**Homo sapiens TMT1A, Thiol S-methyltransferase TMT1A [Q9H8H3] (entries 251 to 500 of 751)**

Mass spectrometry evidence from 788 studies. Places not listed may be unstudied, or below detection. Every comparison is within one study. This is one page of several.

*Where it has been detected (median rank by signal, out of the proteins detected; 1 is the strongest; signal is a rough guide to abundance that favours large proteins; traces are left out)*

- SGBS preadipocytes — #1300 of 2600 (1 study)
- U251 cells — #1900 of 5400 (3 studies, 1800 to 3600)
- epidermis — #970 of 1400 (2 studies, 720 to 1200)
- colorectal adenoma — #1900 of 5200 (2 studies, 900 to 2800)
- chorionic villi — #1000 of 1500 (1 study)
- head and neck squamous cell carcinoma tumor — #2500 of 9200 (1 study)
- SK-OV-3 cells — #1800 of 4900 (1 study)
- BT-20 cells — #1600 of 4000 (1 study)
- sperm — #1800 of 5000 (5 studies, 1200 to 1900)
- vertebra — #2000 of 5700 (1 study)
- dermal fibroblasts — #2000 of 5900 (5 studies, 1600 to 3600)
- Caco-2 cells — #1800 of 4900 (4 studies, 930 to 4500)
- heart — #1700 of 4300 (2 studies, 1700 to 1800)
- KURAMOCHI cells — #1900 of 5100 (1 study)
- naive B cells — #1100 of 1800 (1 study)
- cerebral organoids — #1900 of 5400 (5 studies, 1300 to 4700)
- blood platelets — #1200 of 1900 (3 studies, 860 to 1200)
- LNCaP cells — #1900 of 5000 (8 studies, middle half 1500 to 2200)
- macrophages — #1600 of 3600 (2 studies, 1000 to 2200)
- embryonic stem cells — #2200 of 7100 (4 studies, 1500 to 5300)
- iPSC-derived macrophages — #1800 of 4500 (4 studies, 910 to 3800)
- testis — #1700 of 3900 (2 studies, 490 to 2800)
- blood neutrophils — #1700 of 4000 (7 studies, 1100 to 2100)
- K562 cells — #2200 of 6500 (12 studies, middle half 1800 to 2800)
- granulosa cells — #1700 of 4000 (4 studies, 1000 to 2700)
- dorsolateral prefrontal cortex — #1400 of 2800 (1 study)
- MKL-1 cells (Homo sapiens with Merkel cell polyomavirus) — #1700 of 3900 (1 study)
- hippocampal graft (Homo sapiens with Mus musculus) — #2400 of 7600 (1 study)
- WaGa cells (Homo sapiens with Merkel cell polyomavirus) — #1800 of 4200 (1 study)
- ovarian carcinoma — #1800 of 4400 (1 study)
- skeletal muscle fibers — #1300 of 2200 (4 studies, 1200 to 2200)
- PeTa cells — #1700 of 3700 (1 study)
- pancreatic tumor stroma — #1200 of 1900 (1 study)
- induced pluripotent stem cells — #2500 of 7800 (13 studies, middle half 1800 to 3100)
- hepatic stellate cells — #2200 of 6400 (1 study)
- Ishikawa cells — #2100 of 5400 (2 studies, 1600 to 2500)
- iPSC-derived midbrain progenitor cells — #2300 of 6700 (1 study)
- BeWo b30 cells — #1800 of 4000 (1 study)
- liver endothelial cells — #2600 of 8400 (1 study)
- HSC-6 cells — #1600 of 3200 (1 study)
- A2780 cells — #2000 of 4900 (1 study)
- heart left ventricle — #1900 of 4300 (2 studies, 1500 to 2300)
- bronchoalveolar lavage fluid — #2000 of 4600 (1 study)
- type 1 skeletal muscle fibers — #1300 of 1900 (1 study)
- enteroids — #2300 of 6300 (1 study)
- OVSAHO cells — #2100 of 5000 (1 study)
- Ramos cells — #2400 of 6600 (3 studies, 2100 to 4100)
- iPSC-derived cardiomyocytes — #2800 of 8800 (2 studies, 2000 to 3500)
- prostate — #1500 of 2500 (3 studies, 480 to 2900)
- skull bone marrow — #2000 of 4300 (1 study)
- RC-K8 cells — #2700 of 7800 (1 study)
- interventricular septum — #2200 of 5400 (1 study)
- amnion — #1400 of 2100 (1 study)
- intestine — #1400 of 2200 (1 study)
- Huh7 cells (Homo sapiens with MERS coronavirus) — #2500 of 6900 (1 study)
- CaOV3 cells — #2200 of 5000 (1 study)
- glioblastoma stem cells — #1700 of 2900 (2 studies, 1300 to 2100)
- monocytes — #1700 of 2900 (4 studies, 540 to 2500)
- low-density neutrophils — #1800 of 3200 (1 study)
- THP-1 macrophages — #2200 of 5200 (6 studies, 700 to 4700)
- HPAC cells — #2400 of 6100 (1 study)
- 2102Ep cells — #1800 of 3200 (1 study)
- brain microvascular endothelial cells — #2400 of 5900 (2 studies, 2100 to 2700)
- OVCAR-3 cells — #2900 of 8700 (2 studies, 1700 to 4200)
- T cells — #2000 of 4000 (1 study)
- left ventricle myocardium — #1700 of 2700 (2 studies, 1400 to 2000)
- pancreatic neuroendocrine neoplasm — #2700 of 7000 (1 study)
- teratoma — #1900 of 3400 (1 study)
- sputum — #1600 of 2600 (1 study)
- IGROV1 cells — #2300 of 5200 (1 study)
- cardiac microtissue — #1900 of 3300 (1 study)
- keratinocytes — #2100 of 4300 (1 study)
- cortical organoids — #2400 of 5500 (2 studies, 2300 to 2500)
- foreskin fibroblasts — #1800 of 3000 (1 study)
- A673 cells — #2500 of 5900 (2 studies, 2000 to 3000)
- retinal pigment epithelium — #2800 of 7100 (1 study)
- ML-2 cells — #2500 of 5800 (1 study)
- HEK293 cells — #2800 of 7100 (28 studies, middle half 2000 to 3600)
- placenta barrier model — #2800 of 7000 (1 study)
- medulloblastoma — #2900 of 7700 (2 studies, 1600 to 4300)
- tumor — #2700 of 6200 (1 study)
- NCI-H660 cells — #3300 of 9500 (1 study)
- left ventricle — #2400 of 5000 (5 studies, 1400 to 3900)
- HEK293A cells — #2300 of 4400 (1 study)
- MV4-11 cells — #2900 of 7000 (4 studies, 2400 to 3600)
- JHOC-5 cells — #2500 of 5100 (1 study)
- MUTZ-3 cells — #2200 of 4200 (1 study)
- HSMM-C3 cells — #2200 of 4100 (1 study)
- neutrophils — #2000 of 3200 (3 studies, 1600 to 2000)
- lung microvascular endothelial cells — #2400 of 4600 (1 study)
- HaCaT cells — #3300 of 8400 (3 studies, 890 to 4500)
- colorectal cancer organoids — #2900 of 6300 (2 studies, 2200 to 3500)
- intrahepatic cholangiocarcinoma cell lines — #1900 of 2700 (1 study)
- COR-L24 cells — #3300 of 8500 (1 study)
- intestinal organoid monolayers (Homo sapiens with microbial community) — #2900 of 6300 (1 study)
- Huh7 cells (Homo sapiens with SARS coronavirus) — #2900 of 6500 (1 study)
- skin fibroblasts — #2700 of 5700 (3 studies, 2300 to 5800)
- SNU-387 cells — #2900 of 6300 (2 studies, 2000 to 3700)
- Ewing sarcoma xenograft tumors (Homo sapiens with Mus musculus) — #2700 of 5600 (1 study)
- HUVEC — #3400 of 8900 (2 studies, 3300 to 3600)
- aortic endothelial cells — #2900 of 6100 (2 studies, 2400 to 3300)
- 293T cells — #3200 of 7600 (1 study)
- imBMEP-A cells — #2200 of 3500 (1 study)
- internal thoracic artery endothelial cells — #2000 of 3000 (1 study)
- THP-1 cells (Homo sapiens with Mycobacterium marinum) — #2000 of 3100 (1 study)
- glioblastoma — #2000 of 2900 (6 studies, 530 to 3200)
- EOL-1 cells — #2800 of 5900 (1 study)
- thymus — #2100 of 3100 (1 study)
- pluripotent stem cells — #2800 of 5600 (1 study)
- astrocytes (Homo sapiens with Human immunodeficiency virus 1 with Severe acute respiratory syndrome coronavirus 2) — #2800 of 5600 (1 study)
- 293T cells (Homo sapiens with Severe acute respiratory syndrome coronavirus 2) — #3300 of 7600 (1 study)
- mesenchymal stem cells — #2600 of 4800 (2 studies, 1300 to 3900)
- OCI-AML5 cells — #2900 of 5900 (1 study)
- HAP1 cells — #3200 of 7100 (7 studies, 2500 to 3400)
- H460 cells — #3100 of 6500 (1 study)
- hepatic progenitor cells — #2200 of 3400 (1 study)
- LNCaP AI cells — #3200 of 6700 (1 study)
- brain endothelial cells — #3600 of 8500 (1 study)
- pelvis bone marrow — #2900 of 5500 (1 study)
- MOLM-13 cells — #3400 of 7600 (2 studies, 3000 to 3800)
- pleura — #2900 of 5500 (1 study)
- gastric cancer cell lines — #3500 of 7500 (1 study)
- left atrium — #2900 of 5300 (1 study)
- urothelial tumor cells — #2400 of 3700 (1 study)
- right atrium — #2900 of 5300 (1 study)
- cardiac organoids — #2500 of 3900 (1 study)
- kidney endothelial cells — #3700 of 8500 (1 study)
- stratum corneum — #2400 of 3500 (1 study)
- Ewing sarcoma cells — #3500 of 7300 (1 study)
- astrocytes — #3000 of 5600 (1 study)
- Kasumi-1 cells — #2700 of 4500 (1 study)
- Huh7 xenograft tumor (Homo sapiens with Mus musculus) — #2700 of 4400 (1 study)
- HEK293T cells — #3300 of 6400 (17 studies, middle half 2400 to 4000)
- pheochromocytoma cells — #2500 of 3600 (1 study)
- tumor pericytes — #3100 of 5600 (1 study)
- cardiac endothelial cells — #3800 of 8400 (1 study)
- epidermis of skin equivalent — #2500 of 3700 (1 study)
- NB4 cells — #3000 of 4900 (2 studies, 1900 to 4000)
- Panc 10.05 cells — #3100 of 5500 (1 study)
- cultured breast cell line — #3500 of 6900 (1 study)
- Burkitt lymphoma tumor — #3000 of 4900 (1 study)
- urothelial tumoroids — #2600 of 3800 (1 study)
- astrocytes (Homo sapiens with Severe acute respiratory syndrome coronavirus 2) — #3200 of 5600 (1 study)
- iPSC-derived midbrain dopaminergic neurons — #3500 of 6800 (2 studies, 3000 to 4100)
- vertebra bone marrow — #3200 of 5400 (1 study)
- stem cell-derived cerebral organoids — #3200 of 5600 (1 study)
- SW620 cells — #3600 of 6800 (3 studies, 3500 to 4100)
- transplanted colon organoids — #3000 of 4700 (1 study)
- MDA-MB-468 cells — #2800 of 4000 (3 studies, 1500 to 5500)
- BT-474 cells — #3500 of 6100 (3 studies, 1800 to 3600)
- intestinal epithelial cell monolayers — #3300 of 5500 (1 study)
- DKFZ-BT66 cells — #3400 of 5700 (1 study)
- iPSC-derived endothelial cells — #3700 of 6700 (1 study)
- iPSC-derived cardiomyocyte differentiation culture — #3000 of 4400 (1 study)
- PNT1A cells — #3300 of 5300 (1 study)
- lung endothelial cells — #4200 of 8500 (1 study)
- bone marrow mesenchymal stromal cells — #3500 of 5800 (1 study)
- BEAS-2B cells — #3300 of 5200 (2 studies, 1400 to 5300)
- Hep3B2.1-7 cells — #3800 of 6600 (1 study)
- MCF7 and T47D cells — #4000 of 7400 (1 study)
- RS4;11 cells — #3600 of 5800 (1 study)
- CD4+CCR6+ T cells — #3300 of 5000 (1 study)
- PSN1 cells — #4500 of 8900 (1 study)
- blood outgrowth endothelial cells — #4300 of 8300 (1 study)
- SK-N-BE(2) cells (Homo sapiens with Human alphaherpesvirus 3) — #3600 of 5600 (1 study)
- medulloblastoma tumor — #4400 of 8300 (1 study)
- umbilical vein endothelial cells — #3800 of 6200 (2 studies, 3200 to 4300)
- TEX cells — #4000 of 6800 (1 study)
- neural progenitor cells — #3700 of 5700 (1 study)
- HFFF-TERT fibroblasts (Homo sapiens with human cytomegalovirus) — #4200 of 7300 (1 study)
- double-positive cells — #3800 of 5800 (1 study)
- dermal microvascular endothelial cells — #4000 of 6500 (1 study)
- LS180 cells — #5200 of 11000 (1 study)
- Flp-In 293 cells — #4400 of 7700 (1 study)
- PEO1 cells — #4000 of 6300 (1 study)
- Calu-3 cells (Homo sapiens with Severe acute respiratory syndrome coronavirus 2) — #4300 of 7400 (1 study)
- LS1034 cells — #4500 of 7900 (1 study)
- OECM-1 cells — #4200 of 6700 (1 study)
- SK-BR-3 cells — #3800 of 5600 (1 study)
- fibroblasts (Homo sapiens with human cytomegalovirus) — #4100 of 6600 (1 study)
- Caco-2 cells (Homo sapiens with Severe acute respiratory syndrome coronavirus 2) — #4000 of 5900 (2 studies, 2800 to 5200)
- HT-29 cells — #5000 of 9400 (2 studies, 4400 to 5600)
- Calu-3 cells — #4400 of 7400 (1 study)
- KG-1a cells — #4000 of 6000 (1 study)
- IMR-90 cells — #4500 of 7500 (1 study)
- KG-1 cells — #4000 of 6000 (1 study)
- SIG-M5 cells — #4000 of 5800 (1 study)
- HFFF-TERT fibroblasts (Homo sapiens with Human betaherpesvirus 5) — #4600 of 7800 (1 study)
- trophectoderm-like cells — #4800 of 8600 (1 study)
- ME-1 cells — #3900 of 5800 (1 study)
- SNU-423 cells — #4300 of 6600 (1 study)
- SET-2 cells — #4100 of 5900 (1 study)
- U937 cells — #4400 of 6800 (2 studies, 4200 to 4600)
- patient-derived tumoroids — #4300 of 6600 (1 study)
- U-87 MG cells — #4600 of 7400 (3 studies, 1300 to 4900)
- GP2d cells — #4200 of 6200 (1 study)
- DLD-1 cells — #4800 of 7800 (4 studies, 2100 to 6100)
- THP-1 macrophages (Homo sapiens with Vaccinia virus) — #4700 of 7200 (1 study)
- embryoid bodies — #5400 of 9500 (1 study)
- NCI-H1975 cells — #5000 of 7900 (1 study)
- Jurkat cells — #5100 of 8300 (2 studies, 4500 to 5800)
- iPSC-derived neurons — #4700 of 6900 (3 studies, 1700 to 5500)
- iPSC-derived retinal pigment epithelium — #4900 of 7600 (1 study)
- SW480 cells — #5100 of 7900 (1 study)
- EBC-1 cells — #4900 of 7100 (1 study)
- colon organoids — #5200 of 7500 (1 study)
- iPSC-derived neural cells — #5500 of 8300 (1 study)
- 1321N1 cells — #7500 of 11000 (1 study)

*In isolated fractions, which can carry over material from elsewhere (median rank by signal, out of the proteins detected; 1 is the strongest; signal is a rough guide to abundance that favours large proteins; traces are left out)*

- THP-1 macrophages, lipid droplets — #12 of 1600 (1 study)
- MM.1S cells, cell surface — #59 of 2900 (1 study)
- lung, extracellular vesicles — #47 of 1800 (1 study)
- SUM159PT cells, lipid droplets — #30 of 620 (1 study)
- SK-N-BE(2)-C cells, plasma membrane — #94 of 4900 (1 study)
- liver, microsomes — #83 of 3800 (1 study)
- liver, RIPA-soluble fraction — #80 of 2200 (1 study)
- activated naive B cells, organelles — #76 of 470 (1 study)
- liver, low-speed pellet — #210 of 3600 (1 study)
- myeloma plasma cells, cell surface — #160 of 2000 (1 study)
- kidney tubulointerstitium, cellular fraction — #170 of 2000 (1 study)
- adipocytes, extracellular vesicles — #120 of 920 (1 study)
- lung, soluble fraction — #200 of 2300 (1 study)
- liver, RIPA-insoluble fraction — #190 of 1600 (1 study)
- SH-SY5Y cells, plasma membrane — #340 of 4600 (1 study)
- NB-EBC1 cells, plasma membrane — #390 of 5000 (1 study)
- adipocytes, mitochondria — #240 of 2000 (1 study)
- glomerulus, cellular fraction — #260 of 2300 (1 study)
- neuroblastoma xenograft, plasma membrane — #360 of 4300 (1 study)
- T47D cells, mitochondria — #260 of 2100 (1 study)
- RT4 cells, amyloid fraction — #220 of 1300 (1 study)
- liver, S9 fraction — #180 of 850 (1 study)
- bone marrow, extracellular vesicles — #200 of 950 (1 study)
- ascites, extracellular vesicles — #260 of 1500 (1 study)
- RPMI 8226 cells, cell surface — #360 of 2900 (2 studies, 350 to 380)
- metastatic melanoma tissue, extracellular vesicles — #530 of 6000 (1 study)
- P493-6 cells, membranes — #360 of 2700 (1 study)
- middle frontal gyrus, membranes — #280 of 1700 (1 study)
- lung, insoluble fraction — #260 of 1400 (1 study)
- cerebral cortex, microvessels — #580 of 6100 (1 study)
- SK-N-AS cells, plasma membrane — #500 of 4400 (1 study)
- NBL-S cells, plasma membrane — #560 of 4800 (1 study)
- NCCIT cells, membranes — #470 of 3400 (1 study)
- prefrontal cortex, large extracellular vesicles — #270 of 1100 (1 study)
- breast adipose tissue, extracellular vesicles — #410 of 2300 (1 study)
- red blood cells, membranes — #280 of 1100 (1 study)
- retina, RIPA buffer extract — #580 of 4600 (1 study)
- skin, amyloid fibril extract — #410 of 1900 (1 study)
- SH-SY5Y cells, cell surface — #470 of 2300 (1 study)
- HEK293 cells, mitochondria — #850 of 7000 (2 studies, 540 to 1200)
- glioblastoma cells, mitochondria-associated membranes — #890 of 7500 (1 study)
- HEK293 cells, exported nanoparticle-condensate complexes — #550 of 2500 (1 study)